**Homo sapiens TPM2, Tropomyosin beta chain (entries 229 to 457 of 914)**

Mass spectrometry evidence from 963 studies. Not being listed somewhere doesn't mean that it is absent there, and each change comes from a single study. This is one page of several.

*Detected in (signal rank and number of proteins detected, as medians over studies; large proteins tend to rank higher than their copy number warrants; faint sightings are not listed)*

  glomerulus: no. 390 of 1800 (3 studies, 280 to 1200)
  melanoma: no. 710 of 6100 (2 studies, 560 to 860)
  Purkinje cells: no. 530 of 3400 (1 study)
  colon cancer cells: no. 720 of 6100 (1 study)
  H1975 cells: no. 500 of 3000 (1 study)
  HK-2 cells: no. 630 of 4600 (2 studies, 540 to 710)
  A549 cells (Homo sapiens with Influenza A virus): no. 780 of 7100 (4 studies, 420 to 1300)
  N/TERT keratinocytes: no. 640 of 4700 (1 study)
  kidney: no. 530 of 3200 (6 studies, 52 to 2200)
  right ventricle myocardium: no. 480 of 2600 (1 study)
  786-O cells: no. 440 of 2200 (1 study)
  low-grade serous ovarian carcinoma cell lines: no. 700 of 5500 (1 study)
  granulosa cells: no. 640 of 4600 (3 studies, 92 to 1200)
  dental pulp: no. 280 of 870 (1 study)
  LX-2 cells: no. 820 of 7300 (2 studies, 79 to 1600)
  RPTEC/TERT1 cells: no. 560 of 3300 (2 studies, 560 to 570)
  cardiac microtissue: no. 560 of 3300 (1 study)
  monocyte-derived dendritic cells: no. 450 of 2100 (1 study)
  SGBS preadipocytes: no. 510 of 2600 (1 study)
  LN-229 cells: no. 330 of 1100 (1 study)
  BEAS-2B cells: no. 510 of 2500 (3 studies, 370 to 610)
  synovial membrane: no. 840 of 7000 (1 study)
  A375R cells: no. 760 of 5600 (1 study)
  C-33 A cells: no. 380 of 1400 (1 study)
  iPSC-derived midbrain dopaminergic neurons: no. 840 of 6800 (2 studies, 620 to 1100)
  NP/inner annulus fibrosus: no. 330 of 990 (1 study)
  BJ fibroblasts: no. 520 of 2500 (1 study)
  peripheral blood mononuclear cells: no. 820 of 6300 (3 studies, 360 to 1600)
  Ewing sarcoma xenograft tumors (Homo sapiens with Mus musculus): no. 780 of 5600 (1 study)
  breast: no. 500 of 2300 (6 studies, 210 to 690)
  stool: no. 200 of 370 (1 study)
  myospheres: no. 530 of 2500 (1 study)
  blood platelets: no. 550 of 2600 (4 studies, 170 to 1000)
  HSMM-C3 cells: no. 700 of 4100 (1 study)
  induced pluripotent stem cells: no. 920 of 7200 (15 studies, middle half 380 to 2200)
  EGI-1 cells: no. 830 of 5800 (1 study)
  liver metastasis: no. 920 of 7000 (1 study)
  B cells: no. 770 of 4900 (2 studies, 430 to 1100)
  MCF7-TR cells: no. 400 of 1300 (1 study)
  A549 cells (Homo sapiens with Influenza B virus): no. 820 of 5300 (1 study)
  nucleus pulposus: no. 320 of 830 (1 study)
  SUM159PT cells: no. 840 of 5600 (5 studies, 290 to 1700)
  intrahepatic cholangiocarcinoma cell lines: no. 580 of 2700 (1 study)
  HUVEC: no. 830 of 5400 (4 studies, 600 to 1600)
  HPAF-II cells: no. 700 of 3800 (2 studies, 480 to 920)
  Caco-2 cells: no. 810 of 4800 (2 studies, 750 to 870)
  UM-UC-3 cells: no. 850 of 5200 (1 study)
  astrocytes (Homo sapiens with Severe acute respiratory syndrome coronavirus 2): no. 900 of 5600 (1 study)
  HMC3 cells: no. 1100 of 8200 (1 study)
  CuFi-5 cells: no. 730 of 3700 (1 study)
  H1688 cells: no. 560 of 2200 (1 study)
  MCF10A cells: no. 910 of 5600 (5 studies, 180 to 3900)
  tear fluid: no. 680 of 3100 (2 studies, 480 to 870)
  AsPC-1 cells: no. 830 of 4600 (2 studies, 480 to 1200)
  iPSC-derived myoblasts: no. 930 of 5700 (1 study)
  Panc-1 cells: no. 930 of 5600 (8 studies, middle half 340 to 1400)
  spleen: no. 710 of 3200 (1 study)
  A1847 cells: no. 830 of 4400 (1 study)
  2102Ep cells: no. 710 of 3200 (1 study)
  HCT116 cells: no. 940 of 5600 (24 studies, middle half 680 to 1700)
  thrombus: no. 610 of 2300 (1 study)
  MCF7 cells: no. 790 of 3800 (14 studies, middle half 560 to 1500)
  lung alveoli: no. 530 of 1700 (1 study)
  breast lobules: no. 390 of 900 (1 study)
  SK-OV-3 cells: no. 700 of 2900 (5 studies, 200 to 2600)
  PEER cells: no. 770 of 3400 (1 study)
  oral squamous cell carcinoma tissue: no. 550 of 1700 (1 study)
  kidney organoids: no. 830 of 3800 (2 studies, 480 to 1200)
  hepatocyte-like cells: no. 770 of 3300 (1 study)
  differentiated neural progenitor cells: no. 1000 of 5900 (1 study)
  pancreatic islets: no. 930 of 4700 (3 studies, 130 to 2100)
  Huh7 xenograft tumor (Homo sapiens with Mus musculus): no. 910 of 4400 (1 study)
  decidua: no. 600 of 1900 (1 study)
  aortic smooth muscle cells: no. 1000 of 5300 (1 study)
  pancreatic stellate cells: no. 710 of 2600 (2 studies, 95 to 1300)
  mesangial cells: no. 1200 of 6800 (1 study)
  frontal lobe: no. 760 of 3000 (1 study)
  astrocytes (Homo sapiens with Human immunodeficiency virus 1 with Severe acute respiratory syndrome coronavirus 2): no. 1000 of 5600 (1 study)
  SH-SY5Y cells: no. 1200 of 7000 (11 studies, middle half 380 to 2000)
  Huh7 cells (Homo sapiens with Zika virus): no. 600 of 1800 (1 study)
  Huh7 cells (Homo sapiens with Poliovirus): no. 600 of 1800 (1 study)
  dermal interstitial fluid: no. 510 of 1300 (1 study)
  HCC38 cells: no. 450 of 960 (1 study)
  A431/CCKBR cells: no. 860 of 3500 (1 study)
  cancer-associated fibroblasts: no. 1200 of 6700 (2 studies, 42 to 2300)
  kidney cortex: no. 1100 of 6200 (1 study)
  Huh7 cells (Homo sapiens with Dengue virus): no. 620 of 1800 (1 study)
  gingival fibroblasts (Homo sapiens with Human alphaherpesvirus 1): no. 1000 of 5200 (1 study)
  Caki-1 cells: no. 700 of 2300 (2 studies, 570 to 830)
  H4 neuroglioma cells: no. 860 of 3500 (1 study)
  peripheral blood leukocytes: no. 940 of 4100 (1 study)
  Jurkat cells: no. 1200 of 6500 (6 studies, 250 to 4700)
  NCI-H2030 cells: no. 1200 of 6200 (1 study)
  SK-N-BE(2) cells: no. 1200 of 6000 (1 study)
  neural progenitor cells: no. 700 of 2200 (3 studies, 160 to 1300)
  breast tumor: no. 1000 of 4600 (5 studies, 39 to 3100)
  Tig120 fibroblasts: no. 890 of 3500 (1 study)
  NLF cells: no. 910 of 3600 (1 study)
  brain endothelial cells: no. 1400 of 8500 (1 study)
  glioblastoma tumor: no. 860 of 3100 (1 study)
  skin fibroblasts: no. 1000 of 4400 (7 studies, 110 to 3200)
  QH cells: no. 920 of 3500 (1 study)
  vertebra: no. 1200 of 5700 (1 study)
  rectal cancer: no. 1000 of 4000 (1 study)
  monocytes: no. 920 of 3400 (2 studies, 690 to 1200)
  SCC61 cells: no. 910 of 3300 (1 study)
  pheochromocytoma cells: no. 950 of 3600 (1 study)
  RD cells: no. 1400 of 7700 (2 studies, 1300 to 1500)
  esophagus: no. 1100 of 4600 (4 studies, 500 to 2000)
  A375 cells: no. 1200 of 5500 (11 studies, middle half 920 to 1500)
  metastatic tumor: no. 730 of 2100 (1 study)
  regulatory T cells: no. 890 of 3100 (1 study)
  fibroblasts: no. 1200 of 5700 (6 studies, 100 to 1600)
  HK-2 cells (Homo sapiens with Severe acute respiratory syndrome coronavirus 2): no. 1100 of 4300 (1 study)
  A549-ACE2 cells: no. 1200 of 5700 (3 studies, 200 to 2100)
  HT-29 cells: no. 1300 of 6800 (3 studies, 400 to 1400)
  lung endothelial cells: no. 1500 of 8500 (1 study)
  cerebral organoids: no. 1300 of 6100 (3 studies, 1100 to 1400)
  thyroid gland: no. 1000 of 4100 (2 studies, 180 to 1900)
  MO3.13 cells: no. 680 of 1700 (3 studies, 320 to 840)
  iPSC-derived neurons: no. 1300 of 6600 (5 studies, 520 to 4000)
  liver endothelial cells: no. 1500 of 8400 (1 study)
  liver: no. 1200 of 4800 (15 studies, middle half 780 to 1800)
  H226 cells: no. 940 of 3100 (1 study)
  retinal pigment epithelium: no. 1400 of 7100 (1 study)
  right atrial appendage: no. 1100 of 3900 (1 study)
  luminal progenitor cells: no. 1300 of 5800 (1 study)
  Calu-3 cells (Homo sapiens with Severe acute respiratory syndrome coronavirus 2): no. 1500 of 7500 (2 studies, 1000 to 1900)
  LS1034 cells: no. 1500 of 7900 (1 study)
  Hs 766T cells: no. 830 of 2400 (2 studies, 650 to 1000)
  monocyte-derived macrophages: no. 1300 of 5700 (4 studies, 380 to 3400)
  skin organoid epidermis: no. 1400 of 7100 (1 study)
  HSB-2 cells: no. 990 of 3300 (1 study)
  HaCaT cells: no. 680 of 1600 (5 studies, 150 to 2300)
  SQ20B cells: no. 990 of 3200 (1 study)
  H9 embryonic stem cells: no. 1200 of 4600 (1 study)
  OCI-Ly1 cells: no. 1600 of 7900 (1 study)
  pleura: no. 1300 of 5500 (1 study)
  sonicate fluid: no. 760 of 1900 (2 studies, 440 to 1100)
  RH36 cells: no. 1100 of 4300 (1 study)
  AML blasts: no. 1300 of 5800 (2 studies, 810 to 1900)
  H4 cells: no. 1300 of 5100 (1 study)
  high-grade glioma: no. 1200 of 4600 (1 study)
  epidermis: no. 780 of 1900 (1 study)
  T-REx-293 cells: no. 1700 of 8900 (1 study)
  intracellular in epithelial cells (Pseudomonas aeruginosa with Homo sapiens): no. 1200 of 4200 (1 study)
  SW48 cells: no. 1100 of 3400 (1 study)
  chorionic villi: no. 710 of 1500 (1 study)
  WI-38 cells: no. 920 of 2500 (1 study)
  cardiac endothelial cells: no. 1700 of 8400 (1 study)
  tumor pericytes: no. 1400 of 5600 (1 study)
  SUIT-2 cells: no. 890 of 2300 (2 studies, 770 to 1000)
  frontal cortex: no. 1200 of 3900 (4 studies, 290 to 2500)
  BT-20 cells: no. 1200 of 4000 (1 study)
  RKO cells: no. 1200 of 3900 (6 studies, 530 to 1800)
  skull: no. 1200 of 4200 (2 studies, 880 to 1600)
  BxPC-3 cells: no. 930 of 2400 (1 study)
  A431 cells: no. 1700 of 8000 (2 studies, 1200 to 2200)
  skeletal muscle organoids: no. 590 of 920 (1 study)
  KMS-34 cells: no. 1300 of 4700 (1 study)
  kidney endothelial cells: no. 1800 of 8500 (1 study)
  embryonic stem cells: no. 1600 of 7100 (6 studies, 160 to 3800)
  NT2 cells: no. 1500 of 6100 (2 studies, 170 to 2900)
  glioblastoma: no. 1600 of 6400 (3 studies, 2 to 2100)
  iPSC-derived neural cells: no. 1800 of 8300 (1 study)
  kidney tubular epithelial cells: no. 1900 of 9200 (1 study)
  NBL-S cells: no. 1200 of 3900 (1 study)
  iPSC-derived cardioids: no. 1300 of 4600 (1 study)
  H441 cells: no. 1700 of 7600 (3 studies, 1500 to 2500)
  MelJuso cells: no. 1200 of 3400 (1 study)
  HFE cells: no. 820 of 1700 (1 study)
  surgical drain fluid: no. 830 of 1700 (1 study)
  SiHa cells (Homo sapiens with Human papillomavirus type 16): no. 1300 of 3900 (1 study)
  SK-MEL-2 cells: no. 1600 of 6600 (1 study)
  HPAC cells: no. 910 of 2000 (1 study)
  Huh7 cells: no. 1700 of 7300 (10 studies, middle half 750 to 3100)
  adrenal medulla: no. 1000 of 2400 (1 study)
  HFFF-TERT fibroblasts (Homo sapiens with Human betaherpesvirus 5): no. 1700 of 7000 (2 studies, 1000 to 2400)
  SK-N-BE(2)-C cells: no. 1400 of 4700 (1 study)
  T47D cells: no. 1400 of 4300 (2 studies, 1000 to 1700)
  A549-ACE2 cells (Homo sapiens with Severe acute respiratory syndrome-related coronavirus): no. 1600 of 5700 (1 study)
  OKF6/TERT1 cells: no. 1400 of 4100 (1 study)
  pancreas: no. 1300 of 3600 (6 studies, 360 to 2700)
  ARPE-19 cells: no. 1700 of 6600 (2 studies, 110 to 3300)
  exocrine pancreas parenchyma: no. 1100 of 2500 (1 study)
  IMR-32 cells: no. 1200 of 3200 (1 study)
  A549-ACE2 cells (Homo sapiens with Severe acute respiratory syndrome coronavirus 2): no. 1600 of 5700 (3 studies, 150 to 1800)
  aortic endothelial cells: no. 1700 of 6100 (2 studies, 1500 to 1800)
  WM239A cells: no. 1800 of 7200 (1 study)
  patient-derived glioblastoma cells: no. 1400 of 4100 (1 study)
  UPMD2 cells: no. 1200 of 3200 (1 study)
  tumor-associated macrophages: no. 1500 of 4700 (2 studies, 1200 to 1700)
  gingival epithelial cells: no. 740 of 1100 (1 study)
  ileal surface epithelium: no. 710 of 1100 (1 study)
  HPDE cells: no. 1100 of 2500 (1 study)
  brain: no. 1400 of 3800 (3 studies, 260 to 3000)
  meninges: no. 1200 of 3100 (1 study)
  cerebellar cortex: no. 850 of 1500 (1 study)
  tonsil: no. 1300 of 3600 (2 studies, 66 to 2600)
  CFPAC-1 cells: no. 1000 of 2200 (2 studies, 800 to 1300)
  induced neurons: no. 1900 of 7600 (3 studies, 120 to 2000)
  neural stem cells: no. 2100 of 8400 (2 studies, 1800 to 2300)
  NCI-H23 cells: no. 1700 of 6100 (2 studies, 1400 to 2000)
  amniotic fluid: no. 940 of 1800 (1 study)
  HGEK-16 gingival keratinocytes (Homo sapiens with Aggregatibacter aphrophilus with Aggregatibacter actinomycetemcomitans): no. 1300 of 3300 (1 study)
  liver sinusoidal endothelial cells: no. 1900 of 6800 (1 study)
  olfactory neuroepithelial cells: no. 1200 of 2900 (1 study)
  epiretinal membrane: no. 780 of 1200 (1 study)
  SCC-25 cells: no. 1300 of 3300 (1 study)
  HGEK-16 gingival keratinocytes: no. 1300 of 3100 (1 study)
  neural stem cell spheroids: no. 1200 of 2600 (1 study)
  olfactory bulb: no. 1400 of 3300 (1 study)
  hippocampus: no. 1500 of 4200 (1 study)
  proximal tubular epithelial cells: no. 1900 of 6400 (1 study)
  HSC-6 cells: no. 1300 of 3200 (1 study)
  lymphoma cell lines: no. 2300 of 9100 (1 study)
  ovarian clear cell carcinoma cells: no. 1900 of 6100 (1 study)
  drain fluid: no. 920 of 1500 (1 study)
  Merkel cell carcinoma xenograft tumor (Homo sapiens with Mus musculus): no. 2500 of 11000 (1 study)
  WM-266-4 cells: no. 1200 of 2500 (1 study)
  HGEK-16 gingival keratinocytes (Homo sapiens with Aggregatibacter actinomycetemcomitans): no. 1400 of 3300 (1 study)
  CD34+ bone marrow cells: no. 1600 of 4100 (1 study)
  LOUCY cells: no. 1500 of 3600 (1 study)
  P12-ICHIKAWA cells: no. 1400 of 3300 (1 study)
  mammary epithelial and breast cancer cell lines: no. 1600 of 4300 (1 study)
  HGEK-16 gingival keratinocytes (Homo sapiens with Aggregatibacter aphrophilus): no. 1400 of 3300 (1 study)
  breast cell lines: no. 1200 of 2300 (1 study)
  SF188 cells: no. 1300 of 2800 (1 study)
  stem cell-derived cardiomyocyte aggregates: no. 1600 of 4000 (1 study)